== Apigenin glucuronide ==

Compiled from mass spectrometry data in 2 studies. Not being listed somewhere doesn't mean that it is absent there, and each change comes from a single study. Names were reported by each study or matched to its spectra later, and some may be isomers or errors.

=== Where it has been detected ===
- cecum (Mus musculus with Escherichia coli) | 1 study
- proximal small intestine contents (Mus musculus) | 1 study
- mid small intestine contents (Mus musculus) | 1 study
- distal small intestine contents (Mus musculus) | 1 study

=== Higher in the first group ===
- luminal contents of the cecum of C57BL/6 mice; amoxicillin vs vehicle: 3.9-fold (n=6)
- luminal contents of the distal small intestine of C57BL/6 mice; amoxicillin vs vehicle: 5.2-fold (n=6)
- luminal contents of the mid small intestine of C57BL/6 mice; amoxicillin vs vehicle: 3.4-fold (n=6)